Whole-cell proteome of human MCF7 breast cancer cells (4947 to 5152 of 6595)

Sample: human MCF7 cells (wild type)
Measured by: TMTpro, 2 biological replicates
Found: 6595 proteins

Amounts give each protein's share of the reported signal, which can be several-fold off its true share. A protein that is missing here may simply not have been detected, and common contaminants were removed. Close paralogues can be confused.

4947. RIOK2 [Q9BVS4]; 23 ppm
4948. SIKE1 [Q9BRV8]; 23 ppm
4949. ARL8A [Q96BM9]; 23 ppm
4950. PEX1 [O43933]; 23 ppm
4951. SDSL [Q96GA7]; 23 ppm
4952. RRP9 [O43818]; 23 ppm
4953. MAP3K4 [Q9Y6R4]; 23 ppm
4954. FOXK2 [Q01167]; 23 ppm
4955. OSBP2 [Q969R2]; 23 ppm
4956. TRIM47 [Q96LD4]; 23 ppm
4957. CDKN1B [P46527]; 23 ppm
4958. TMEM11 [P17152]; 23 ppm
4959. KTI12 [Q96EK9]; 23 ppm
4960. POGLUT1 [Q8NBL1]; 23 ppm
4961. PTCD1 [O75127]; 23 ppm
4962. DENND1A [Q8TEH3]; 23 ppm
4963. AMPH [P49418]; 23 ppm
4964. TRMU [O75648]; 23 ppm
4965. BRINP3 [Q76B58]; 23 ppm
4966. ARL15 [Q9NXU5]; 23 ppm
4967. KMT2B [Q9UMN6]; 23 ppm
4968. C19orf25 [Q9UFG5]; 23 ppm
4969. FBH1 [Q8NFZ0]; 23 ppm
4970. SCAP [Q12770]; 23 ppm
4971. SCML2 [Q9UQR0]; 23 ppm
4972. NPTN [Q9Y639]; 23 ppm
4973. FADS3 [Q9Y5Q0]; 23 ppm
4974. SDC4 [P31431]; 23 ppm
4975. GEMIN8 [Q9NWZ8]; 23 ppm
4976. PDXP [Q96GD0]; 23 ppm
4977. NOSIP [Q9Y314]; 22 ppm
4978. CHST14 [Q8NCH0]; 22 ppm
4979. EDEM2 [Q9BV94]; 22 ppm
4980. RAB2B [Q8WUD1]; 22 ppm
4981. SENP1 [Q9P0U3]; 22 ppm
4982. STK24 [Q9Y6E0]; 22 ppm
4983. DAPK3 [O43293]; 22 ppm
4984. MT-ND5 [P03915]; 22 ppm
4985. TCAF2 [A6NFQ2]; 22 ppm
4986. AGO3 [Q9H9G7]; 22 ppm
4987. TUT7 [Q5VYS8]; 22 ppm
4988. SCAI [Q8N9R8]; 22 ppm
4989. FANCA [O15360]; 22 ppm
4990. RCE1 [Q9Y256]; 22 ppm
4991. COMMD9 [Q9P000]; 22 ppm
4992. SCLT1 [Q96NL6]; 22 ppm
4993. ANAPC16 [Q96DE5]; 22 ppm
4994. POFUT2 [Q9Y2G5]; 22 ppm
4995. HYI [Q5T013]; 22 ppm
4996. UNC119B [A6NIH7]; 22 ppm
4997. METTL25 [Q8N6Q8]; 22 ppm
4998. MTRR [Q9UBK8]; 22 ppm
4999. CCM2 [Q9BSQ5]; 22 ppm
5000. POLE3 [Q9NRF9]; 22 ppm
5001. MIS18A [Q9NYP9]; 22 ppm
5002. NQO2 [P16083]; 22 ppm
5003. EPHB2 [P29323]; 22 ppm
5004. TNFRSF10A [O00220]; 22 ppm
5005. DTNBP1 [Q96EV8]; 22 ppm
5006. FAAP100 [Q0VG06]; 22 ppm
5007. EXT2 [Q93063]; 22 ppm
5008. TMSB10 [P63313]; 22 ppm
5009. OXLD1 [Q5BKU9]; 22 ppm
5010. TRAM2 [Q15035]; 22 ppm
5011. POP4 [O95707]; 22 ppm
5012. SZT2 [Q5T011]; 22 ppm
5013. MAPRE3 [Q9UPY8]; 22 ppm
5014. ATP5F1D [P30049]; 22 ppm
5015. MRPL57 [Q9BQC6]; 22 ppm
5016. BDP1 [A6H8Y1]; 22 ppm
5017. FAM118B [Q9BPY3]; 22 ppm
5018. UBL5 [Q9BZL1]; 22 ppm
5019. TMEM59 [Q9BXS4]; 22 ppm
5020. ADAM15 [Q13444]; 22 ppm
5021. CEP250 [Q9BV73]; 22 ppm
5022. FTSJ1 [Q9UET6]; 22 ppm
5023. PTPRA [P18433]; 22 ppm
5024. BUD13 [Q9BRD0]; 22 ppm
5025. PIGG [Q5H8A4]; 22 ppm
5026. ERGIC2 [Q96RQ1]; 22 ppm
5027. CMTM6 [Q9NX76]; 22 ppm
5028. CDK5RAP1 [Q96SZ6]; 22 ppm
5029. ADCY9 [O60503]; 22 ppm
5030. TRAF7 [Q6Q0C0]; 22 ppm
5031. ZBTB40 [Q9NUA8]; 22 ppm
5032. NCOA2 [Q15596]; 22 ppm
5033. UBE2A [P49459]; 22 ppm
5034. PCBP4 [P57723]; 22 ppm
5035. ADPGK [Q9BRR6]; 22 ppm
5036. SYTL4 [Q96C24]; 22 ppm
5037. KLHL26 [Q53HC5]; 22 ppm
5038. CHAC2 [Q8WUX2]; 22 ppm
5039. PPP1R18 [Q6NYC8]; 22 ppm
5040. GGCX [P38435]; 21 ppm
5041. AGPAT5 [Q9NUQ2]; 21 ppm
5042. IFT81 [Q8WYA0]; 21 ppm
5043. COMMD2 [Q86X83]; 21 ppm
5044. FANCG [O15287]; 21 ppm
5045. MAN2B1 [O00754]; 21 ppm
5046. ATXN1L [P0C7T5]; 21 ppm
5047. SMURF2 [Q9HAU4]; 21 ppm
5048. GMIP [Q9P107]; 21 ppm
5049. ANGEL2 [Q5VTE6]; 21 ppm
5050. IRS1 [P35568]; 21 ppm
5051. ACTR6 [Q9GZN1]; 21 ppm
5052. FNDC3B [Q53EP0]; 21 ppm
5053. SNRNP48 [Q6IEG0]; 21 ppm
5054. AFF4 [Q9UHB7]; 21 ppm
5055. PSENEN [Q9NZ42]; 21 ppm
5056. ARG2 [P78540]; 21 ppm
5057. FBXW11 [Q9UKB1]; 21 ppm
5058. PTPN13 [Q12923]; 21 ppm
5059. TTC38 [Q5R3I4]; 21 ppm
5060. ANO6 [Q4KMQ2]; 21 ppm
5061. POT1 [Q9NUX5]; 21 ppm
5062. EIF1 [P41567]; 21 ppm
5063. GNB4 [Q9HAV0]; 21 ppm
5064. VMP1 [Q96GC9]; 21 ppm
5065. TINF2 [Q9BSI4]; 21 ppm
5066. KLHL22 [Q53GT1]; 21 ppm
5067. LRP6 [O75581]; 21 ppm
5068. KCTD21 [Q4G0X4]; 21 ppm
5069. MRPL17 [Q9NRX2]; 21 ppm
5070. MMP15 [P51511]; 21 ppm
5071. GEN1 [Q17RS7]; 21 ppm
5072. GNB1L [Q9BYB4]; 21 ppm
5073. TMEM126A [Q9H061]; 21 ppm
5074. MRPL52 [Q86TS9]; 21 ppm
5075. LAMTOR3 [Q9UHA4]; 21 ppm
5076. ZBTB33 [Q86T24]; 21 ppm
5077. MED28 [Q9H204]; 21 ppm
5078. GAB1 [Q13480]; 21 ppm
5079. ABCA2 [Q9BZC7]; 21 ppm
5080. ATF2 [P15336]; 21 ppm
5081. VPS37C [A5D8V6]; 21 ppm
5082. ZNF277 [Q9NRM2]; 21 ppm
5083. NEB [P20929]; 21 ppm
5084. ARL6 [Q9H0F7]; 21 ppm
5085. GNPAT [O15228]; 21 ppm
5086. PFKFB3 [Q16875]; 21 ppm
5087. PLCH1 [Q4KWH8]; 21 ppm
5088. RCCD1 [A6NED2]; 21 ppm
5089. FAM169A [Q9Y6X4]; 21 ppm
5090. SNRNP35 [Q16560]; 21 ppm
5091. HS2ST1 [Q7LGA3]; 21 ppm
5092. FBXO3 [Q9UK99]; 21 ppm
5093. TSC1 [Q92574]; 21 ppm
5094. INTS15 [Q96N11]; 21 ppm
5095. ZBTB11 [O95625]; 21 ppm
5096. MZT2B [Q6NZ67]; 21 ppm
5097. LPP [Q93052]; 21 ppm
5098. PTOV1 [Q86YD1]; 21 ppm
5099. NEK3 [P51956]; 21 ppm
5100. NDUFA8 [P51970]; 20 ppm
5101. COMMD7 [Q86VX2]; 20 ppm
5102. DIP2A [Q14689]; 20 ppm
5103. CUEDC2 [Q9H467]; 20 ppm
5104. NISCH [Q9Y2I1]; 20 ppm
5105. DOCK10 [Q96BY6]; 20 ppm
5106. STX8 [Q9UNK0]; 20 ppm
5107. EPN3 [Q9H201]; 20 ppm
5108. FMC1 [Q96HJ9]; 20 ppm
5109. PLSCR3 [Q9NRY6]; 20 ppm
5110. JMY [Q8N9B5]; 20 ppm
5111. SSH1 [Q8WYL5]; 20 ppm
5112. TAP2 [Q03519]; 20 ppm
5113. MED13 [Q9UHV7]; 20 ppm
5114. SEZ6L2 [Q6UXD5]; 20 ppm
5115. SLBP [Q14493]; 20 ppm
5116. KIF16B [Q96L93]; 20 ppm
5117. N4BP2 [Q86UW6]; 20 ppm
5118. TRPM4 [Q8TD43]; 20 ppm
5119. GSE1 [Q14687]; 20 ppm
5120. CHRAC1 [Q9NRG0]; 20 ppm
5121. CMIP [Q8IY22]; 20 ppm
5122. CDC25C [P30307]; 20 ppm
5123. TFDP1 [Q14186]; 20 ppm
5124. TOPBP1 [Q92547]; 20 ppm
5125. NDUFB9 [Q9Y6M9]; 20 ppm
5126. ERCC5 [P28715]; 20 ppm
5127. KCNAB2 [Q13303]; 20 ppm
5128. IFT57 [Q9NWB7]; 20 ppm
5129. ZNF280C [Q8ND82]; 20 ppm
5130. COA7 [Q96BR5]; 20 ppm
5131. RAD18 [Q9NS91]; 20 ppm
5132. MAP3K7 [O43318]; 20 ppm
5133. RAPGEF1 [Q13905]; 20 ppm
5134. CEP152 [O94986]; 20 ppm
5135. GPALPP1 [Q8IXQ4]; 20 ppm
5136. LIN52 [Q52LA3]; 20 ppm
5137. LYRM7 [Q5U5X0]; 20 ppm
5138. ALG9 [Q9H6U8]; 20 ppm
5139. BORCS7 [Q96B45]; 20 ppm
5140. ASPM [Q8IZT6]; 20 ppm
5141. LPCAT4 [Q643R3]; 20 ppm
5142. PPFIA3 [O75145]; 20 ppm
5143. TESC [Q96BS2]; 20 ppm
5144. NUDT19 [A8MXV4]; 20 ppm
5145. GPAM [Q9HCL2]; 20 ppm
5146. MINDY3 [Q9H8M7]; 20 ppm
5147. MIB1 [Q86YT6]; 20 ppm
5148. RBM3 [P98179]; 20 ppm
5149. DCAF5 [Q96JK2]; 20 ppm
5150. CDCA5 [Q96FF9]; 20 ppm
5151. STIL [Q15468]; 20 ppm
5152. ZNF644 [Q9H582]; 20 ppm